# RPS15AA Small ribosomal subunit protein uS8z/uS8w, Arabidopsis thaliana [P42798]

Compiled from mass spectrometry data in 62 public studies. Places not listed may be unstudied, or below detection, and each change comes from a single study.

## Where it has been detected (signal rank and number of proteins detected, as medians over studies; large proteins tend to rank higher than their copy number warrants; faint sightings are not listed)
- cultured cells — rank 140 of 4700 (2 studies, 71 to 220)
- root — rank 160 of 5700 (6 studies, 87 to 430)
- seed — rank 210 of 4600 (2 studies, 200 to 230)
- rosette — rank 200 of 3100 (4 studies, 120 to 440)
- mature pollen — rank 240 of 3700 (1 study)
- dry seed — rank 230 of 2800 (1 study)
- cell suspension culture — rank 320 of 4800 (1 study)
- whole plant — rank 340 of 4600 (5 studies, 140 to 620)
- shoot — rank 340 of 4400 (5 studies, 140 to 400)
- seedling — rank 420 of 3800 (17 studies, middle half 230 to 580)
- seedling (Arabidopsis thaliana with Actinacidiphila bryophytorum) — rank 330 of 2400 (1 study)
- seedling (Arabidopsis thaliana with Actinacidiphila cocklensis) — rank 390 of 2400 (1 study)
- leaf — rank 590 of 2700 (12 studies, middle half 380 to 740)
- embryo — rank 800 of 1900 (1 study)
- leaf epidermis — rank 1300 of 3700 (1 study)
- leaf epidermis (Arabidopsis thaliana with Fusarium graminearum) — rank 1500 of 3600 (1 study)

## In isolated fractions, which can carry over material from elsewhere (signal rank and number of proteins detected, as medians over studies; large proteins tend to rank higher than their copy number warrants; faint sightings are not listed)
- inflorescence, nuclei-enriched extract — rank 160 of 3200 (1 study)
- cultured cells, clathrin-coated vesicles — rank 240 of 3400 (1 study)
- leaf, Golgi apparatus — rank 180 of 730 (1 study)
- root, plasma membrane — rank 550 of 4800 (1 study)
- leaf, membranes — rank 420 of 2600 (1 study)
- cell suspension culture, soluble fraction — rank 800 of 6000 (1 study)
- leaf, cell wall — rank 500 of 2300 (1 study)

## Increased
- cold acclimation vs non-acclimated [apoplastic cell wall-associated proteins extracted with CaCl2 from rosettes of Arabidopsis thaliana accession Col-0]: 1.9-fold (n=4)
- 26 h vs 6 h after imbibition [seeds of Arabidopsis thaliana Col-0]: 1.6-fold (n=3)

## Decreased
- 72 h vs 48 h after imbibition [seeds of Arabidopsis thaliana Col-0]: 1.5-fold (n=3)
- nitrogen starvation vs control with nitrogen, in atg7 knockout [Arabidopsis thaliana plants]: 1.7-fold (n=4)

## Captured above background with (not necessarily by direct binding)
- YFP-RH3 pull-down vs untransformed control, Pst DC3000 (HopZ1a) inoculated [anti-GFP pull-downs from leaves of adult Arabidopsis thaliana plants inoculated with Pseudomonas syringae pv. tomato DC3000 (HopZ1a)]: 3.1-fold (n=3)
- TML-GFP pull-down vs Col-0 control pull-down [anti-GFP pull-downs from 5-day-old Arabidopsis thaliana seedlings]: 2.6-fold (n=3)